## ZSCAN10, Zinc finger and SCAN domain-containing protein 10, Homo sapiens

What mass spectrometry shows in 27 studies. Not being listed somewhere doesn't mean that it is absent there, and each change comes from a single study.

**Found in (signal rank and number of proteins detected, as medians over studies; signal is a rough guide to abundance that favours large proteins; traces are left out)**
- induced pluripotent stem cells; #2600 of 7800 (11 studies, middle half 2300 to 3600)
- germinal vesicle oocytes; #2800 of 6000 (1 study)
- iPSC-derived cardiomyocyte differentiation culture; #2500 of 4400 (1 study)
- embryoid bodies; #3900 of 9500 (1 study)
- NT2-D1 cells; #2800 of 4800 (1 study)
- embryonic stem cells; #3600 of 7100 (6 studies, 1700 to 5200)
- 2-cell embryo; #3400 of 6100 (1 study)
- blastocyst; #3500 of 5800 (1 study)
- pluripotent stem cells; #3500 of 5600 (1 study)
- trophectoderm-like cells; #4400 of 8600 (1 study)
- stem cell-derived cerebral organoids; #3700 of 5600 (1 study)
- iPSC-derived cardiomyocytes; #5500 of 11000 (1 study)
- foreskin fibroblasts; #6100 of 9000 (1 study)

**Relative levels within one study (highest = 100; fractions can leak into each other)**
- induced pluripotent stem cells 100, embryoid bodies 22, foreskin fibroblasts 9
- induced pluripotent stem cells 100, HT-29 cells 11, RKO cells 4
- embryonic stem cells 100, embryoid bodies 42, foreskin fibroblasts 41
- embryonic stem cells 100, foreskin fibroblasts 45, embryoid bodies 38

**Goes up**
- iPSC 201B7 vs parental dermal fibroblasts [human induced pluripotent stem cells 201B7 vs human dermal fibroblasts HDF1388 in culture]: quantified only in iPSC (n=3)

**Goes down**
- cortical organoids (IDMA medium) vs undifferentiated iPSCs [10-week cortical organoids differentiated from human induced pluripotent stem cells vs human induced pluripotent stem cells (UCLiOO017-A-1 line)]: quantified only in iPSC (n=3)
- embryoid bodies vs iPSCs [embryoid bodies differentiated from human hi12 iPSCs vs human hi12 induced pluripotent stem cells]: 4.4× (n=3)
- embryoid body differentiation vs undifferentiated stem cells [embryoid bodies differentiated from human H9 embryonic stem cells vs human H9 embryonic stem cells]: 2.4× (n=3)
- embryoid body differentiation vs undifferentiated stem cells [embryoid bodies differentiated from human HS980 embryonic stem cells vs human HS980 embryonic stem cells]: 2.6× (n=3)
- induced hepatocytes vs iPSCs, both control [induced hepatocytes differentiated from human iPSCs in culture vs human induced pluripotent stem cells]: quantified only in iPSC control (n=5)
- Ngn2-induced neurons (18 days) vs hiPSCs [human hiPSC-derived Ngn2-induced neurons vs human hiPSCs]: 54× (n=2)
- day 1 vs day 0 of neuronal differentiation [H9 human embryonic stem cells differentiating into induced neurons by NGN2 induction]: 5.4× (n=2)
- day 2 vs day 0 of neuronal differentiation [H9 human embryonic stem cells differentiating into induced neurons by NGN2 induction]: 21× (n=2)
- day 4 vs day 0 of neuronal differentiation [H9 human embryonic stem cells differentiating into induced neurons by NGN2 induction]: 71× (n=2)
- day 6 vs day 0 of neuronal differentiation [H9 human embryonic stem cells differentiating into induced neurons by NGN2 induction]: 120× (n=2); this study has 3 more such comparisons
- day 14 of neuronal induction vs undifferentiated iPSCs [human iPSC-derived cells carrying doxycycline-inducible NGN2, cultured feeder-free]: quantified only in iPSC (n=3)
- iPSC-derived endothelial cells (day 21) vs undifferentiated iPSCs [human iPSC-derived endothelial cells vs human induced pluripotent stem cells]: quantified only in iPSC (n=3)
- day 17 of differentiation vs day 0 [human induced pluripotent stem cells differentiated into keratinocytes in culture]: quantified only in Day 0 (n=5)
- day 7 of neuronal differentiation vs undifferentiated iPSCs [human KOLF2.1J iPSCs differentiated into neurons in culture]: quantified only in day 0 (n=5)
- day 10 of neuronal differentiation vs undifferentiated iPSCs [human KOLF2.1J iPSCs differentiated into neurons in culture]: quantified only in day 0 (n=5)
- day 14 of neuronal differentiation vs undifferentiated iPSCs [human KOLF2.1J iPSCs differentiated into neurons in culture]: quantified only in day 0 (n=5)
- day 21 of neuronal differentiation vs undifferentiated iPSCs [human KOLF2.1J iPSCs differentiated into neurons in culture]: quantified only in day 0 (n=5)
- day 28 of neuronal differentiation vs undifferentiated iPSCs [human KOLF2.1J iPSCs differentiated into neurons in culture]: quantified only in day 0 (n=5)
- day 1 vs day 0 of doxycycline-induced NGN3 differentiation [human NGN3-inducible iPSC-derived neurons (NGN3m line) differentiated in culture]: 4.2× (n=3)
- day 3 vs day 0 of doxycycline-induced NGN3 differentiation [human NGN3-inducible iPSC-derived neurons (NGN3m line) differentiated in culture]: quantified only in Day 0 (n=3)
- day 5 vs day 0 of doxycycline-induced NGN3 differentiation [human NGN3-inducible iPSC-derived neurons (NGN3m line) differentiated in culture]: quantified only in Day 0 (n=3)
- 4 days vs 0 min of differentiation [human pluripotent stem cells differentiating into cerebral organoids]: 2.2× (n=4)
- 8 days vs 0 min of differentiation [human pluripotent stem cells differentiating into cerebral organoids]: 2.4× (n=4)
- 2% DMSO vs N2B27 medium without DMSO [human naive pluripotent stem cells differentiated in 2D culture toward trophectoderm]: 4.2×

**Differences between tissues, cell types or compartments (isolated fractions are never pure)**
- fibroblasts vs iPSCs [Homo sapiens]: 11× lower (n=3)
- foreskin fibroblasts vs H9 embryonic stem cells [Homo sapiens]: 2.4× lower (n=3)
- foreskin fibroblasts vs HS980 embryonic stem cells [Homo sapiens]: 2.2× lower (n=3)
- HT-29 cells vs iPSCs [Homo sapiens]: 9.1× lower (n=3)
- HUVECs vs iPSCs [Homo sapiens]: quantified only in iPSC (n=3)
- RKO cells vs iPSCs [Homo sapiens]: 26× lower (n=3)

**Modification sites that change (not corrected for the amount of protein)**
- S160 phosphorylation (Q96SZ4): 4 days vs 0 min of differentiation [human pluripotent stem cells differentiating into cerebral organoids]: 2.8× lower (n=4)
- S160 phosphorylation (Q96SZ4): 8 days vs 0 min of differentiation [human pluripotent stem cells differentiating into cerebral organoids]: 3.1× lower (n=4)
- S162 phosphorylation (Q96SZ4): 4 days vs 0 min of differentiation [human pluripotent stem cells differentiating into cerebral organoids]: 4.2× lower (n=4)
- S162 phosphorylation (Q96SZ4): 8 days vs 0 min of differentiation [human pluripotent stem cells differentiating into cerebral organoids]: 4× lower (n=4)
- S208 phosphorylation (Q96SZ4): 1 day vs 0 min of differentiation [human pluripotent stem cells differentiating into cerebral organoids]: 1.4× lower (n=4)
- S208 phosphorylation (Q96SZ4): 4 days vs 0 min of differentiation [human pluripotent stem cells differentiating into cerebral organoids]: 3.1× lower (n=4)
- S208 phosphorylation (Q96SZ4): 8 days vs 0 min of differentiation [human pluripotent stem cells differentiating into cerebral organoids]: 3.2× lower (n=4)
- S27 phosphorylation (Q96SZ4): 4 days vs 0 min of differentiation [human pluripotent stem cells differentiating into cerebral organoids]: 2.4× lower (n=4)
- S27 phosphorylation (Q96SZ4): 8 days vs 0 min of differentiation [human pluripotent stem cells differentiating into cerebral organoids]: 2.3× lower (n=4)
- S322 phosphorylation (Q96SZ4): 4 days vs 0 min of differentiation [human pluripotent stem cells differentiating into cerebral organoids]: 3.4× lower (n=4)
- S322 phosphorylation (Q96SZ4): 8 days vs 0 min of differentiation [human pluripotent stem cells differentiating into cerebral organoids]: 3.8× lower (n=4)